RAB11FIP3 (Rab11 family-interacting protein 3), Homo sapiens [O75154]

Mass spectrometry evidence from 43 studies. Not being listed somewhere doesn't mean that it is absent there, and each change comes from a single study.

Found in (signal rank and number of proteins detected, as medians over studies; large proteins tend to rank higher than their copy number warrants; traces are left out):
  blastocyst	#240 of 5800 (1 study)
  platelets	#1200 of 3500 (4 studies, 790 to 1700)
  blood platelets	#1400 of 3700 (2 studies, 940 to 1800)
  kidney tubulointerstitium	#2200 of 6800 (1 study)
  kidney tubules	#2200 of 5000 (1 study)
  soleus muscle	#2400 of 5800 (1 study)
  kidney	#2300 of 3900 (3 studies, 1200 to 2600)
  kidney cortex	#3000 of 6200 (1 study)
  peripheral blood mononuclear cells	#3300 of 6500 (2 studies, 2900 to 3600)
  induced hepatocytes	#3200 of 5900 (1 study)
  vertebra bone marrow	#3100 of 5400 (1 study)
  adrenal gland	#3700 of 6300 (1 study)
  HepG2 cells	#4400 of 7900 (2 studies, 4200 to 4600)
  pelvis bone marrow	#3700 of 5500 (1 study)
  liver spheroids	#4000 of 5900 (1 study)
  liver	#4500 of 7500 (2 studies, 3600 to 5400)
  AML cells	#4000 of 6000 (1 study)
  colon goblet cells	#4500 of 6800 (1 study)
  colon organoids	#5000 of 7400 (1 study)
  mesenchymal stem cells	#5100 of 7500 (1 study)

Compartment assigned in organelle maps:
  nucleus (UniProt gives endosome membrane and recycling endosome membrane)	NCI-H1568 cells, NCI-H1975 cells, NCI-H2009 cells, NCI-H727 cells

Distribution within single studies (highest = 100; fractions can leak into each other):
  LCC2 cells 100, SK-BR-3 cells 94, MCF7 cells 83, HCC1569 cells 62, down to BT-549 cells 49
  SUM185PE cells 100, HCC2157 cells 92, HCC1599 cells 90, MDA-MB-453 cells 74, down to MDA-MB-231 cells 53

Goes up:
  TGFB1 (10 ng/mL, 48 h) vs untreated [human HCCLM3 hepatocellular carcinoma cells]: 1.7× (n=3)
  doxycycline-induced SPG7 E409Q vs uninduced (DMSO) [human HEK cells with inducible His-tagged SPG7]: 2.1× (n=5)
  MLN4924 (2 µM, 24 h) vs DMSO [human HEK293T cells]: 2.7× (n=3)
  MG132 vs DMSO in complete medium [human HEK293T cells]: 2.2× (n=4)
  MLN4924 vs DMSO in complete medium [human HEK293T cells]: 1.9× (n=4)
  MG132 vs DMSO in cysteine-free medium [human HEK293T cells]: 1.7× (n=4)
  MLN4924 vs DMSO in cysteine-free medium [human HEK293T cells]: 1.9× (n=4)
  induced hepatocytes vs iPSCs, both control [induced hepatocytes differentiated from human iPSCs in culture vs human induced pluripotent stem cells]: quantified only in iHep control (n=5)
  day 9 of differentiation vs day 0 iPSCs [human Ff-I01 iPSCs differentiated into hepatocyte-like cells in 2D culture]: 2.9× (n=3)
  day 11 of differentiation vs day 0 iPSCs [human Ff-I01 iPSCs differentiated into hepatocyte-like cells in 2D culture]: 5× (n=3)
  day 13 of differentiation vs day 0 iPSCs [human Ff-I01 iPSCs differentiated into hepatocyte-like cells in 2D culture]: 6× (n=3)
  day 17 of differentiation vs day 0 iPSCs [human Ff-I01 iPSCs differentiated into hepatocyte-like cells in 2D culture]: 16× (n=2)
  day 21 of differentiation vs day 0 iPSCs [human Ff-I01 iPSCs differentiated into hepatocyte-like cells in 2D culture]: 8.4× (n=3)
  basal-out suspension culture vs Matrigel culture, both in differentiation medium for 6 days [human jejunal enteroids derived from adult stem cells]: quantified only in Basal-out enteroids (n=4)
  apical-out suspension culture vs Matrigel culture, both in differentiation medium for 6 days [human jejunal enteroids derived from adult stem cells]: quantified only in Apical-out enteroids (n=4)
  differentiation day 3 (72 h) vs proliferating myoblasts (day -1) [immortalized human KM155C25 skeletal muscle satellite cells]: 1.3× (n=3)
  STARD7 shRNA knockdown vs control shRNA [human MCF7 breast cancer cells]: quantified only in STARD7 knockdown (n=3)

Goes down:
  term vs second trimester gestation [extracellular vesicles isolated from human amniotic fluid]: quantified only in Second trimester (n=6)
  iPSC 201B7 vs parental dermal fibroblasts [human induced pluripotent stem cells 201B7 vs human dermal fibroblasts HDF1388 in culture]: 2.1× (n=3)
  JNJ-64619178 plus indisulam (96 h) vs DMSO [human PSN1 pancreatic cancer cells]: 2.3× (n=8)

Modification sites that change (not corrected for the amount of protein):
  S102 phosphorylation (O75154): CRP-XL (10 µg/ml, 5 min) vs resting [washed blood platelets from healthy adult volunteers]: 1.7× higher (n=5)
  S52 phosphorylation (O75154): 30 min anti-IgM stimulation vs unstimulated, both with DMSO solvent [human BL-2 Burkitt lymphoma cells]: 1.6× higher (n=2)
  S52 phosphorylation (O75154): 10% serum (10 min) vs untreated [human BT-474 cells]: 2.3× higher (n=4)
  S52 phosphorylation (O75154): 10% serum (10 min) vs untreated [human cardiac myocytes (HCM) in culture]: 2.6× higher (n=4)
  S52 phosphorylation (O75154): 10% serum (10 min) vs untreated [human DLD-1 cells]: 2.5× higher (n=4)
  S52 phosphorylation (O75154): 10% serum (10 min) vs untreated [human ML-1 cells]: 1.7× higher (n=4)
  S646 phosphorylation (O75154): CRP-XL (10 µg/ml, 5 min) vs resting [washed blood platelets from healthy adult volunteers]: 2.8× higher (n=5)
  S648 phosphorylation (O75154): 10% serum (10 min) vs untreated [human HepG2 cells]: 1.8× higher (n=4)